Title: Kidney proteins in elderly versus juvenile female rhesus macaques

Kidney tissue from elderly female rhesus macaques, aged 23 to 27 years, was compared with kidney from juveniles about 3 years old. The samples belong to a multi-tissue study of primate aging, and proteins were quantified by label-free DIA mass spectrometry. Each sample comes from a different animal.

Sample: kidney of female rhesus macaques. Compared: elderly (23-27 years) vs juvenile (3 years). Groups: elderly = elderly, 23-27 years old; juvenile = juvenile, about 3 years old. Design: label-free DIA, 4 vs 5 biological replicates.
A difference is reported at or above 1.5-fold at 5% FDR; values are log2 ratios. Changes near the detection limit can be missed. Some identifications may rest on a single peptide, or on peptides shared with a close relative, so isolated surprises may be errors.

Of 5939 proteins compared, 8 were higher and none lower in “elderly” than in “juvenile”.

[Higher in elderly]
{"id": "EGK_12806", "protein": "Metallothionein", "log2_ratio": "+4.5", "replicates_agreeing": "4/4"}
{"id": "A0A1D5QFC8", "protein": "", "log2_ratio": "+3.7", "replicates_agreeing": "4/4"}
{"id": "CFHR2", "protein": "Complement factor H related 5", "log2_ratio": "+2.0", "replicates_agreeing": "4/4"}
{"id": "VTN", "protein": "Vitronectin", "log2_ratio": "+1.9", "replicates_agreeing": "4/4"}
{"id": "CLU", "protein": "Clusterin", "log2_ratio": "+1.8", "replicates_agreeing": "4/4"}
{"id": "APCS", "protein": "Pentraxin family member", "log2_ratio": "+1.8", "replicates_agreeing": "4/4"}
{"id": "C9", "protein": "Complement component C9", "log2_ratio": "+1.8", "replicates_agreeing": "4/4"}
{"id": "HPX", "protein": "Hemopexin", "log2_ratio": "+1.0", "replicates_agreeing": "4/4"}

Metallothionein, which binds zinc and cadmium and responds to stress, shows the largest increase in the older kidneys. The other proteins that rise are mostly plasma-derived or extracellular proteins linked to complement and to tissue deposits: complement C9, a complement factor H-related protein, vitronectin, clusterin, serum amyloid P component and hemopexin. Some of this may reflect leakage or deposition of plasma proteins in the aging kidney, not local production.